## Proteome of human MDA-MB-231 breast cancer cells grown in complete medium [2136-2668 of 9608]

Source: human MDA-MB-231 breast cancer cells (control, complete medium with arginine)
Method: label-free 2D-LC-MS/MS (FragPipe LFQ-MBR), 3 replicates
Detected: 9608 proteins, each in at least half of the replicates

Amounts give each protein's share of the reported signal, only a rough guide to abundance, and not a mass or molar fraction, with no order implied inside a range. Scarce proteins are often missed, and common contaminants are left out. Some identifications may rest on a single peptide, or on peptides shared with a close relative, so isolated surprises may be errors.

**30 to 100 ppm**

| gene | protein |
| --- | --- |
| AACS | Acetoacetyl-CoA synthetase |
| AAK1 | AP2-associated protein kinase 1 |
| AAMP | Angio-associated migratory cell protein |
| AAR2 | Protein AAR2 homolog |
| AASS | Alpha-aminoadipic semialdehyde synthase, mitochondrial |
| ABCF3 | ATP-binding cassette sub-family F member 3 |
| ACAA1 | 3-ketoacyl-CoA thiolase, peroxisomal |
| ACTR10 | Actin-related protein 10 |
| ADAM8 | Disintegrin and metalloproteinase domain-containing protein 8 |
| ADO | 2-aminoethanethiol dioxygenase |
| AFAP1 | Actin filament-associated protein 1 |
| AGO2 | Protein argonaute-2 |
| AHCTF1 | Protein ELYS |
| AIFM2 | Ferroptosis suppressor protein 1 |
| AKAP8L | A-kinase anchor protein 8-like |
| AKT1 | RAC-alpha serine/threonine-protein kinase |
| ALDH16A1 | Aldehyde dehydrogenase family 16 member A1 |
| ALG2 | Alpha-1,3/1,6-mannosyltransferase ALG2 |
| AMPD2 | AMP deaminase 2 |
| ANAPC7 | Anaphase-promoting complex subunit 7 |
| ANK3 | Ankyrin-3 |
| AP3B2 | AP-3 complex subunit beta-2 |
| AP3M1 | AP-3 complex subunit mu-1 |
| APPL1 | DCC-interacting protein 13-alpha |
| AQR | RNA helicase aquarius |
| ARHGAP32 | Rho GTPase-activating protein 32 |
| ARHGEF28 | Rho guanine nucleotide exchange factor 28 |
| ARID1A | AT-rich interactive domain-containing protein 1A |
| ARL3 | ADP-ribosylation factor-like protein 3 |
| ARL6IP1 | ADP-ribosylation factor-like protein 6-interacting protein 1 |
| ARMC6 | Armadillo repeat-containing protein 6 |
| ARPC5L | Actin-related protein 2/3 complex subunit 5-like protein |
| ASMTL | Probable bifunctional dTTP/UTP pyrophosphatase/methyltransferase protein |
| ASS1 | Argininosuccinate synthase |
| ATAD1 | Outer mitochondrial transmembrane helix translocase |
| ATP5PF | ATP synthase peripheral stalk subunit F6, mitochondrial |
| ATP6V1G1 | V-type proton ATPase subunit G 1 |
| ATP6V1H | V-type proton ATPase subunit H |
| BAG6 | Large proline-rich protein BAG6 |
| BAZ1B | Tyrosine-protein kinase BAZ1B |
| BCAP29 | B-cell receptor-associated protein 29 |
| BCAR1 | Breast cancer anti-estrogen resistance protein 1 |
| BCAS2 | Pre-mRNA-splicing factor SPF27 |
| BCAT2 | Branched-chain-amino-acid aminotransferase, mitochondrial |
| BCL2L1 | Bcl-2-like protein 1 |
| BICD2 | Protein bicaudal D homolog 2 |
| BOD1L1 | Biorientation of chromosomes in cell division protein 1-like 1 |
| BRCC3 | Lys-63-specific deubiquitinase BRCC36 |
| BRD4 | Bromodomain-containing protein 4 |
| BRI3BP | BRI3-binding protein |
| C9orf78 | Splicing factor C9orf78 |
| CA13 | Carbonic anhydrase 13 |
| CAP2 | Adenylyl cyclase-associated protein 2 |
| CARHSP1 | Calcium-regulated heat-stable protein 1 |
| CARS2 | Probable cysteine--tRNA ligase, mitochondrial |
| CCDC12 | Coiled-coil domain-containing protein 12 |
| CCDC22 | Coiled-coil domain-containing protein 22 |
| CCDC51 | Mitochondrial potassium channel |
| CD2AP | CD2-associated protein |
| CD46 | Membrane cofactor protein |
| CDC16 | Cell division cycle protein 16 homolog |
| CDK2 | Cyclin-dependent kinase 2 |
| CDK5RAP3 | CDK5 regulatory subunit-associated protein 3 |
| CDKN2AIP | CDKN2A-interacting protein |
| CEBPB | CCAAT/enhancer-binding protein beta |
| CEBPZ | CCAAT/enhancer-binding protein zeta |
| CENPV | Centromere protein V |
| CFAP20 | Cilia- and flagella-associated protein 20 |
| CHCHD4 | Mitochondrial intermembrane space import and assembly protein 40 |
| CHMP1A | Charged multivesicular body protein 1a |
| CHMP1B | Charged multivesicular body protein 1b |
| CHMP6 | Charged multivesicular body protein 6 |
| CHP1 | Calcineurin B homologous protein 1 |
| CIP2A | Protein CIP2A |
| CIRBP | Cold-inducible RNA-binding protein |
| CLASP1 | CLIP-associating protein 1 |
| CLIC6 | Chloride intracellular channel protein 6 |
| CLIP2 | CAP-Gly domain-containing linker protein 2 |
| CLPB | Mitochondrial disaggregase |
| CMC1 | COX assembly mitochondrial protein homolog |
| COPS7B | COP9 signalosome complex subunit 7b |
| COPS8 | COP9 signalosome complex subunit 8 |
| COX7A2 | Cytochrome c oxidase subunit 7A2, mitochondrial |
| CPSF2 | Cleavage and polyadenylation specificity factor subunit 2 |
| CPSF7 | Cleavage and polyadenylation specificity factor subunit 7 |
| CRIM1 | Cysteine-rich motor neuron 1 protein |
| CRLF3 | Cytokine receptor-like factor 3 |
| CRTAP | Cartilage-associated protein |
| CSRP2 | Cysteine and glycine-rich protein 2 |
| CTNNB1 | Catenin beta-1 |
| CTNND1 | Catenin delta-1 |
| CTR9 | RNA polymerase-associated protein CTR9 homolog |
| CTSZ | Cathepsin Z |
| CUL3 | Cullin-3 |
| CUL4A | Cullin-4A |
| CUL5 | Cullin-5 |
| CYB5A | Cytochrome b5 |
| CZIB | CXXC motif containing zinc binding protein |
| DAG1 | Dystroglycan 1 |
| DAPK3 | Death-associated protein kinase 3 |
| DCAF13 | DDB1- and CUL4-associated factor 13 |
| DCTN4 | Dynactin subunit 4 |
| DCUN1D5 | DCN1-like protein 5 |
| DCXR | L-xylulose reductase |
| DDAH2 | Putative hydrolase DDAH2 |
| DDX10 | Probable ATP-dependent RNA helicase DDX10 |
| DDX20 | Probable ATP-dependent RNA helicase DDX20 |
| DERL1 | Derlin-1 |
| DHPS | Deoxyhypusine synthase |
| DHRS7B | Dehydrogenase/reductase SDR family member 7B |
| DHX29 | ATP-dependent RNA helicase DHX29 |
| DHX38 | Pre-mRNA-splicing factor ATP-dependent RNA helicase PRP16 |
| DICER1 | Endoribonuclease Dicer |
| DLG1 | Disks large homolog 1 |
| DLGAP4 | Disks large-associated protein 4 |
| DNAJA3 | DnaJ homolog subfamily A member 3, mitochondrial |
| DNAJC10 | DnaJ homolog subfamily C member 10 |
| DNMBP | Dynamin-binding protein |
| DPM3 | Dolichol-phosphate mannosyltransferase subunit 3 |
| DR1 | Protein Dr1 |
| E2F7 | Transcription factor E2F7 |
| ECHDC1 | Ethylmalonyl-CoA decarboxylase |
| EFL1 | Elongation factor-like GTPase 1 |
| EIPR1 | EARP and GARP complex-interacting protein 1 |
| ELOC | Elongin-C |
| EMC2 | ER membrane protein complex subunit 2 |
| EMC7 | Endoplasmic reticulum membrane protein complex subunit 7 |
| EML2 | Echinoderm microtubule-associated protein-like 2 |
| ENO3 | Beta-enolase |
| ENST00000225402.5 |  |
| ENST00000229854.7 |  |
| ENST00000232165.3 |  |
| ENST00000247665.10 |  |
| ENST00000262124.11 |  |
| ENST00000262410.5 |  |
| ENST00000265368.4 |  |
| ENST00000267836.6 |  |
| ENST00000276062.8 |  |
| ENST00000309470.9 |  |
| ENST00000322644.6 |  |
| ENST00000324052.6 |  |
| ENST00000329257.7 |  |
| ENST00000349769.3 |  |
| ENST00000351154.5 |  |
| ENST00000356107.6 |  |
| ENST00000358026.2 |  |
| ENST00000360802.1 |  |
| ENST00000367332.1 |  |
| ENST00000369487.3 |  |
| ENST00000369609.5 |  |
| ENST00000374277.5 |  |
| ENST00000375972.3 |  |
| ENST00000413566.2 |  |
| ENST00000414191.1 |  |
| ENST00000414651.2 |  |
| ENST00000420359.1 |  |
| ENST00000421307.1 |  |
| ENST00000426595.1 |  |
| ENST00000433566.4 |  |
| ENST00000445977.2 |  |
| ENST00000505330.1 |  |
| ENST00000506801.1 |  |
| ENST00000515768.1 |  |
| ENST00000523944.1 |  |
| ENST00000527009.1 |  |
| ENST00000536468.1 |  |
| ENST00000538629.1 |  |
| ENST00000540606.1 |  |
| ENST00000574437.1 |  |
| EPN1 | Epsin-1 |
| ERI3 | ERI1 exoribonuclease 3 |
| ERLIN2 | Erlin-2 |
| ERMP1 | Endoplasmic reticulum metallopeptidase 1 |
| ESAM | Endothelial cell-selective adhesion molecule |
| EXOC4 | Exocyst complex component 4 |
| EXOSC5 | Exosome complex component RRP46 |
| FAHD2A | Oxaloacetate tautomerase FAHD2A, mitochondrial |
| FAM162A | Protein FAM162A |
| FECH | Ferrochelatase, mitochondrial |
| FHOD1 | FH1/FH2 domain-containing protein 1 |
| FIP1L1 | Pre-mRNA 3'-end-processing factor FIP1 |
| FLYWCH2 | FLYWCH family member 2 |
| FOXK1 | Forkhead box protein K1 |
| GAA | Lysosomal alpha-glucosidase |
| GBA1 | Lysosomal acid glucosylceramidase |
| GEMIN4 | Gem-associated protein 4 |
| GET4 | Golgi to ER traffic protein 4 homolog |
| GFM1 | Elongation factor G, mitochondrial |
| GGA1 | ADP-ribosylation factor-binding protein GGA1 |
| GGCT | Gamma-glutamylcyclotransferase |
| GIGYF2 | GRB10-interacting GYF protein 2 |
| GMPPB | Mannose-1-phosphate guanylyltransferase catalytic subunit beta |
| GOLGA4 | Golgin subfamily A member 4 |
| GOLIM4 | Golgi integral membrane protein 4 |
| GPD1L | Glycerol-3-phosphate dehydrogenase 1-like protein |
| GPHN | Gephyrin |
| GPRC5A | Retinoic acid-induced protein 3 |
| GRIPAP1 | GRIP1-associated protein 1 |
| GRWD1 | Glutamate-rich WD repeat-containing protein 1 |
| GSK3B | Glycogen synthase kinase-3 beta |
| GSTM1 | Glutathione S-transferase Mu 1 |
| GTF3C4 | General transcription factor 3C polypeptide 4 |
| GTPBP1 | GTP-binding protein 1 |
| HABP2 | Factor VII-activating protease |
| HAS1 | Hyaluronan synthase 1 |
| HBS1L | HBS1-like protein |
| HDGFL3 | Hepatoma-derived growth factor-related protein 3 |
| HEBP2 | Heme-binding protein 2 |
| HERC6 | Probable E3 ubiquitin-protein ligase HERC6 |
| HIBCH | 3-hydroxyisobutyryl-CoA hydrolase, mitochondrial |
| HIP1R | Huntingtin-interacting protein 1-related protein |
| HMGN4 | High mobility group nucleosome-binding domain-containing protein 4 |
| HMMR | Hyaluronan mediated motility receptor |
| HSPG2 | Basement membrane-specific heparan sulfate proteoglycan core protein |
| HTATSF1 | 17S U2 SnRNP complex component HTATSF1 |
| IAH1 | Isoamyl acetate-hydrolyzing esterase 1 homolog |
| IDH3G | Isocitrate dehydrogenase [NAD] subunit gamma, mitochondrial |
| IL18 | Interleukin-18 |
| ILKAP | Integrin-linked kinase-associated serine/threonine phosphatase 2C |
| ILVBL | 2-hydroxyacyl-CoA lyase 2 |
| IMP4 | U3 small nucleolar ribonucleoprotein protein IMP4 |
| IMPDH1 | Inosine-5'-monophosphate dehydrogenase 1 |
| INTS13 | Integrator complex subunit 13 |
| IPO11 | Importin-11 |
| IRF3 | Interferon regulatory factor 3 |
| IRGQ | Immunity-related GTPase family Q protein |
| ITPA | Inosine triphosphate pyrophosphatase |
| IVD | Isovaleryl-CoA dehydrogenase, mitochondrial |
| JTB | Protein JTB |
| KANK2 | KN motif and ankyrin repeat domain-containing protein 2 |
| KCNAB2 | Voltage-gated potassium channel subunit beta-2 |
| KDELR2 | ER lumen protein-retaining receptor 2 |
| KHDRBS3 | KH domain-containing, RNA-binding, signal transduction-associated protein 3 |
| KIF11 | Kinesin-like protein KIF11 |
| KIF1C | Kinesin-like protein KIF1C |
| KIF2A | Kinesin-like protein KIF2A |
| KIF2C | Kinesin-like protein KIF2C |
| KIRREL1 | Kin of IRRE-like protein 1 |
| KNTC1 | Kinetochore-associated protein 1 |
| KRI1 | Protein KRI1 homolog |
| LAMB3 | Laminin subunit beta-3 |
| LAMC1 | Laminin subunit gamma-1 |
| LANCL1 | Glutathione S-transferase LANCL1 |
| LARP4 | La-related protein 4 |
| LEMD2 | LEM domain-containing protein 2 |
| LEMD3 | Inner nuclear membrane protein Man1 |
| LIG3 | DNA ligase 3 |
| LIMCH1 | LIM and calponin homology domains-containing protein 1 |
| LMAN2L | VIP36-like protein |
| LNPK | Endoplasmic reticulum junction formation protein lunapark |
| LRRC40 | Leucine-rich repeat-containing protein 40 |
| LSM12 | Protein LSM12 |
| LSM14B | Protein LSM14 homolog B |
| LSM2 | U6 snRNA-associated Sm-like protein LSm2 |
| LUZP1 | Leucine zipper protein 1 |
| LZIC | Protein LZIC |
| MAGI1 | Membrane-associated guanylate kinase, WW and PDZ domain-containing protein 1 |
| MAP2K4 | Dual specificity mitogen-activated protein kinase kinase 4 |
| MAP3K20 | Mitogen-activated protein kinase kinase kinase 20 |
| MAPK3 | Mitogen-activated protein kinase 3 |
| MAPKAPK3 | MAP kinase-activated protein kinase 3 |
| MCCC1 | Methylcrotonoyl-CoA carboxylase subunit alpha, mitochondrial |
| MCM2 | DNA replication licensing factor MCM2 |
| MCM6 | DNA replication licensing factor MCM6 |
| MCM7 | DNA replication licensing factor MCM7 |
| MCMBP | Mini-chromosome maintenance complex-binding protein |
| MCU | Calcium uniporter protein, mitochondrial |
| MDM4 | Protein Mdm4 |
| MECP2 | Methyl-CpG-binding protein 2 |
| MELTF | Melanotransferrin |
| METTL13 | eEF1A lysine and N-terminal methyltransferase |
| METTL3 | N(6)-adenosine-methyltransferase catalytic subunit METTL3 |
| MFAP1 | Microfibrillar-associated protein 1 |
| MIA2 | Melanoma inhibitory activity protein 2 |
| MIA3 | Transport and Golgi organization protein 1 homolog |
| MICAL2 | [F-actin]-monooxygenase MICAL2 |
| MID1 | E3 ubiquitin-protein ligase Midline-1 |
| MIS18A | Protein Mis18-alpha |
| MLEC | Malectin |
| MPZL1 | Myelin protein zero-like protein 1 |
| MRPL13 | Large ribosomal subunit protein uL13m |
| MRPL17 | Large ribosomal subunit protein bL17m |
| MRPL2 | Large ribosomal subunit protein uL2m |
| MRPL28 | Large ribosomal subunit protein bL28m |
| MRPL39 | Large ribosomal subunit protein mL39 |
| MRPL40 | Large ribosomal subunit protein mL40 |
| MRPL41 | Large ribosomal subunit protein mL41 |
| MRPL47 | Large ribosomal subunit protein uL29m |
| MRPL57 | Large ribosomal subunit protein mL63 |
| MRPS12 | Small ribosomal subunit protein uS12m |
| MRPS23 | Small ribosomal subunit protein mS23 |
| MRPS28 | Small ribosomal subunit protein bS1m |
| MRPS30 | Large ribosomal subunit protein mL65 |
| MRPS33 | Small ribosomal subunit protein mS33 |
| MRPS34 | Small ribosomal subunit protein mS34 |
| MSTO1 | Protein misato homolog 1 |
| MTPAP | Poly(A) RNA polymerase, mitochondrial |
| MVD | Diphosphomevalonate decarboxylase |
| MZT2B | Mitotic-spindle organizing protein 2B |
| NAGK | N-acetyl-D-glucosamine kinase |
| NCSTN | Nicastrin |
| NDC1 | Nucleoporin NDC1 |
| NDUFA12 | NADH dehydrogenase [ubiquinone] 1 alpha subcomplex subunit 12 |
| NDUFA2 | NADH dehydrogenase [ubiquinone] 1 alpha subcomplex subunit 2 |
| NDUFA7 | NADH dehydrogenase [ubiquinone] 1 alpha subcomplex subunit 7 |
| NDUFB10 | NADH dehydrogenase [ubiquinone] 1 beta subcomplex subunit 10 |
| NDUFV3 | NADH dehydrogenase [ubiquinone] flavoprotein 3, mitochondrial |
| NELFCD | Negative elongation factor C/D |
| NELFE | Negative elongation factor E |
| NEMF | Ribosome quality control complex subunit NEMF |
| NES | Nestin |
| NFKB1 | Nuclear factor NF-kappa-B p105 subunit |
| NFS1 | Cysteine desulfurase |
| NFU1 | NFU1 iron-sulfur cluster scaffold homolog, mitochondrial |
| NLN | Neurolysin, mitochondrial |
| NME7 | Nucleoside diphosphate kinase homolog 7 |
| NMT2 | Glycylpeptide N-tetradecanoyltransferase 2 |
| NNMT | Nicotinamide N-methyltransferase |
| NOP53 | Ribosome biogenesis protein NOP53 |
| NPAS2 | Neuronal PAS domain-containing protein 2 |
| NRP1 | Neuropilin-1 |
| NSA2 | Ribosome biogenesis protein NSA2 homolog |
| NTMT1 | N-terminal Xaa-Pro-Lys N-methyltransferase 1 |
| NTPCR | Cancer-related nucleoside-triphosphatase |
| NUBP1 | Cytosolic Fe-S cluster assembly factor NUBP1 |
| NUDT1 | Oxidized purine nucleoside triphosphate hydrolase |
| NUP133 | Nuclear pore complex protein Nup133 |
| NUP153 | Nuclear pore complex protein Nup153 |
| NUP188 | Nucleoporin NUP188 |
| NUP50 | Nuclear pore complex protein Nup50 |
| NUP58 | Nucleoporin p58/p45 |
| OGT | UDP-N-acetylglucosamine--peptide N-acetylglucosaminyltransferase 110 kDa subunit |
| OSBPL3 | Oxysterol-binding protein-related protein 3 |
| OTULIN | Ubiquitin thioesterase otulin |
| OVCA2 | Esterase OVCA2 |
| OXA1L | Mitochondrial inner membrane protein OXA1L |
| OXCT1 | Succinyl-CoA:3-ketoacid coenzyme A transferase 1, mitochondrial |
| OXNAD1 | Oxidoreductase NAD-binding domain-containing protein 1 |
| PACS1 | Phosphofurin acidic cluster sorting protein 1 |
| PACSIN3 | Protein kinase C and casein kinase substrate in neurons protein 3 |
| PAF1 | RNA polymerase II-associated factor 1 homolog |
| PALLD | Palladin |
| PAPOLA | Poly(A) polymerase alpha |
| PCID2 | PCI domain-containing protein 2 |
| PCM1 | Pericentriolar material 1 protein |
| PCYT2 | Ethanolamine-phosphate cytidylyltransferase |
| PDCL3 | Phosducin-like protein 3 |
| PDPR | Pyruvate dehydrogenase phosphatase regulatory subunit, mitochondrial |
| PDXDC1 | Pyridoxal-dependent decarboxylase domain-containing protein 1 |
| PEAK1 | Inactive tyrosine-protein kinase PEAK1 |
| PEF1 | Peflin |
| PELP1 | Proline-, glutamic acid- and leucine-rich protein 1 |
| PEX14 | Peroxisomal membrane protein PEX14 |
| PGP | Glycerol-3-phosphate phosphatase |
| PHKA1 | Phosphorylase b kinase regulatory subunit alpha, skeletal muscle isoform |
| PHLDA1 | Pleckstrin homology-like domain family A member 1 |
| PHLDA2 | Pleckstrin homology-like domain family A member 2 |
| PI4K2A | Phosphatidylinositol 4-kinase type 2-alpha |
| PIAS4 | E3 SUMO-protein ligase PIAS4 |
| PIH1D1 | PIH1 domain-containing protein 1 |
| PIN4 | Peptidyl-prolyl cis-trans isomerase NIMA-interacting 4 |
| PIP4K2A | Phosphatidylinositol 5-phosphate 4-kinase type-2 alpha |
| PIR | Pirin |
| PLXNB2 | Plexin-B2 |
| PMVK | Phosphomevalonate kinase |
| PNO1 | RNA-binding protein PNO1 |
| POFUT1 | GDP-fucose protein O-fucosyltransferase 1 |
| POR | NADPH--cytochrome P450 reductase |
| PPCS | Phosphopantothenate--cysteine ligase |
| PPIE | Peptidyl-prolyl cis-trans isomerase E |
| PPIL3 | Peptidyl-prolyl cis-trans isomerase-like 3 |
| PPIL4 | Peptidyl-prolyl cis-trans isomerase-like 4 |
| PPM1B | Protein phosphatase 1B |
| PPP1R7 | Protein phosphatase 1 regulatory subunit 7 |
| PPP4C | Serine/threonine-protein phosphatase 4 catalytic subunit |
| PPP6R1 | Serine/threonine-protein phosphatase 6 regulatory subunit 1 |
| PREB | Guanine nucleotide-exchange factor SEC12 |
| PRKAA1 | 5'-AMP-activated protein kinase catalytic subunit alpha-1 |
| PRKAG1 | 5'-AMP-activated protein kinase subunit gamma-1 |
| PRKCI | Protein kinase C iota type |
| PRP4K | Serine/threonine-protein kinase PRP4 homolog |
| PRPF38A | Pre-mRNA-splicing factor 38A |
| PRRC1 | Protein PRRC1 |
| PSMB9 | Proteasome subunit beta type-9 |
| PSME4 | Proteasome activator complex subunit 4 |
| PSMG1 | Proteasome assembly chaperone 1 |
| PSMG2 | Proteasome assembly chaperone 2 |
| PTP4A1 | Protein tyrosine phosphatase type IVA 1 |
| PTPN23 | Tyrosine-protein phosphatase non-receptor type 23 |
| PTRHD1 | Putative peptidyl-tRNA hydrolase PTRHD1 |
| PUM1 | Pumilio homolog 1 |
| PURB | Transcriptional regulator protein Pur-beta |
| QRICH1 | Transcriptional regulator QRICH1 |
| QSOX2 | Sulfhydryl oxidase 2 |
| QTRT1 | Queuine tRNA-ribosyltransferase catalytic subunit 1 |
| RAB13 | Ras-related protein Rab-13 |
| RAB22A | Ras-related protein Rab-22A |
| RAB5A | Ras-related protein Rab-5A |
| RAB5B | Ras-related protein Rab-5B |
| RAB9A | Ras-related protein Rab-9A |
| RABGAP1 | Rab GTPase-activating protein 1 |
| RAI14 | Ankycorbin |
| RAP2A | Ras-related protein Rap-2a |
| RBBP9 | Serine hydrolase RBBP9 |
| RBM10 | RNA-binding protein 10 |
| RBM22 | Pre-mRNA-splicing factor RBM22 |
| RBM28 | RNA-binding protein 28 |
| RCL1 | RNA 3'-terminal phosphate cyclase-like protein |
| RIDA | 2-iminobutanoate/2-iminopropanoate deaminase |
| RIGI | Antiviral innate immune response receptor RIG-I |
| RING1 | E3 ubiquitin-protein ligase RING1 |
| RIPOR1 | Rho family-interacting cell polarization regulator 1 |
| RMDN1 | Regulator of microtubule dynamics protein 1 |
| RMDN3 | Regulator of microtubule dynamics protein 3 |
| RNF20 | E3 ubiquitin-protein ligase BRE1A |
| RNMT | mRNA cap guanine-N(7) methyltransferase |
| RPAP3 | RNA polymerase II-associated protein 3 |
| RPF2 | Ribosome production factor 2 homolog |
| RRP8 | Ribosomal RNA-processing protein 8 |
| RTCA | RNA 3'-terminal phosphate cyclase |
| RTF1 | RNA polymerase-associated protein RTF1 homolog |
| RTF2 | Replication termination factor 2 |
| RUFY1 | RUN and FYVE domain-containing protein 1 |
| SCAF4 | SR-related and CTD-associated factor 4 |
| SCAMP2 | Secretory carrier-associated membrane protein 2 |
| SCARB2 | Lysosome membrane protein 2 |
| SCCPDH | Saccharopine dehydrogenase-like oxidoreductase |
| SCRIB | Protein scribble homolog |
| SCRN2 | Secernin-2 |
| SDSL | Serine dehydratase-like |
| SEC16A | Protein transport protein Sec16A |
| SEL1L | Protein sel-1 homolog 1 |
| SENP3 | Sentrin-specific protease 3 |
| SERF2 | Small EDRK-rich factor 2 |
| SERPINB8 | Serpin B8 |
| SERPINE1 | Plasminogen activator inhibitor 1 |
| SETD7 | Histone-lysine N-methyltransferase SETD7 |
| SHMT1 | Serine hydroxymethyltransferase, cytosolic |
| SIN3A | Paired amphipathic helix protein Sin3a |
| SIPA1 | Signal-induced proliferation-associated protein 1 |
| SLAIN2 | SLAIN motif-containing protein 2 |
| SLC30A7 | Zinc transporter 7 |
| SLC35B2 | Adenosine 3'-phospho 5'-phosphosulfate transporter 1 |
| SLC39A7 | Zinc transporter SLC39A7 |
| SLFN5 | Schlafen family member 5 |
| SMARCD2 | SWI/SNF-related matrix-associated actin-dependent regulator of chromatin subfamily D member 2 |
| SMARCE1 | SWI/SNF-related matrix-associated actin-dependent regulator of chromatin subfamily E member 1 |
| SMYD5 | Protein-lysine N-trimethyltransferase SMYD5 |
| SNF8 | Vacuolar-sorting protein SNF8 |
| SP1 | Transcription factor Sp1 |
| SPRY4 | Protein sprouty homolog 4 |
| SPTBN4 | Spectrin beta chain, non-erythrocytic 4 |
| SPTLC1 | Serine palmitoyltransferase 1 |
| SREK1 | Splicing regulatory glutamine/lysine-rich protein 1 |
| SRP19 | Signal recognition particle 19 kDa protein |
| SSR4 | Translocon-associated protein subunit delta |
| STAMBPL1 | AMSH-like protease |
| STIM1 | Stromal interaction molecule 1 |
| STK10 | Serine/threonine-protein kinase 10 |
| STK39 | STE20/SPS1-related proline-alanine-rich protein kinase |
| STX4 | Syntaxin-4 |
| STX5 | Syntaxin-5 |
| STXBP1 | Syntaxin-binding protein 1 |
| SUPT6H | Transcription elongation factor SPT6 |
| SUPV3L1 | ATP-dependent RNA helicase SUPV3L1, mitochondrial |
| SVIL | Supervillin |
| SYNE2 | Nesprin-2 |
| SYNPO | Synaptopodin |
| SYPL1 | Synaptophysin-like protein 1 |
| TACC3 | Transforming acidic coiled-coil-containing protein 3 |
| TAOK1 | Serine/threonine-protein kinase TAO1 |
| TAPBP | Tapasin |
| TATDN1 | Deoxyribonuclease TATDN1 |
| TBC1D15 | TBC1 domain family member 15 |
| TERF2IP | Telomeric repeat-binding factor 2-interacting protein 1 |
| TGOLN2 | Trans-Golgi network integral membrane protein 2 |
| THOC1 | THO complex subunit 1 |
| THOC2 | THO complex subunit 2 |
| THOC3 | THO complex subunit 3 |
| THOC6 | THO complex subunit 6 |
| THYN1 | Thymocyte nuclear protein 1 |
| TIMM10 | Mitochondrial import inner membrane translocase subunit Tim10 |
| TK1 | Thymidine kinase, cytosolic |
| TMED4 | Transmembrane emp24 domain-containing protein 4 |
| TMEM11 | Transmembrane protein 11, mitochondrial |
| TMEM126A | Transmembrane protein 126A |
| TNS3 | Tensin-3 |
| TOLLIP | Toll-interacting protein |
| TPP1 | Tripeptidyl-peptidase 1 |
| TRAPPC3 | Trafficking protein particle complex subunit 3 |
| TRAPPC8 | Trafficking protein particle complex subunit 8 |
| TRIM41 | E3 ubiquitin-protein ligase TRIM41 |
| TRIP6 | Thyroid receptor-interacting protein 6 |
| TRNT1 | CCA tRNA nucleotidyltransferase 1, mitochondrial |
| TUT4 | Terminal uridylyltransferase 4 |
| TXLNG | Gamma-taxilin |
| UACA | Uveal autoantigen with coiled-coil domains and ankyrin repeats |
| UBA5 | Ubiquitin-like modifier-activating enzyme 5 |
| UBE2E3 | Ubiquitin-conjugating enzyme E2 E3 |
| UBL4A | Ubiquitin-like protein 4A |
| UBQLN2 | Ubiquilin-2 |
| UNC45A | Protein unc-45 homolog A |
| USP10 | Ubiquitin carboxyl-terminal hydrolase 10 |
| USP15 | Ubiquitin carboxyl-terminal hydrolase 15 |
| USP19 | Ubiquitin carboxyl-terminal hydrolase 19 |
| UTP14A | U3 small nucleolar RNA-associated protein 14 homolog A |
| UTP20 | Small subunit processome component 20 homolog |
| UTP25 | U3 small nucleolar RNA-associated protein 25 homolog |
| UTP6 | U3 small nucleolar RNA-associated protein 6 homolog |
| UTRN | Utrophin |
| VAC14 | Protein VAC14 homolog |
| VAMP7 | Vesicle-associated membrane protein 7 |
| VGLL4 | Transcription cofactor vestigial-like protein 4 |
| VKORC1 | Vitamin K epoxide reductase complex subunit 1 |
| VPS25 | Vacuolar protein-sorting-associated protein 25 |
| VPS37B | Vacuolar protein sorting-associated protein 37B |
| WAPL | Wings apart-like protein homolog |
| WDR46 | WD repeat-containing protein 46 |
| WDR5 | WD repeat-containing protein 5 |
| WDR55 | WD repeat-containing protein 55 |
| WRNIP1 | ATPase WRNIP1 |
| XRCC4 | DNA repair protein XRCC4 |
| YLPM1 | YLP motif-containing protein 1 |
| YTHDF3 | YTH domain-containing family protein 3 |
| ZBTB40 | Zinc finger and BTB domain-containing protein 40 |
| ZC3H11A | Zinc finger CCCH domain-containing protein 11A |
| ZC3H14 | Zinc finger CCCH domain-containing protein 14 |
| ZC3H18 | Zinc finger CCCH domain-containing protein 18 |
| ZDHHC5 | Palmitoyltransferase ZDHHC5 |
| ZFAND1 | AN1-type zinc finger protein 1 |
| ZFP91 | E3 ubiquitin-protein ligase ZFP91 |
| ZPR1 | Zinc finger protein ZPR1 |
| ZW10 | Centromere/kinetochore protein zw10 homolog |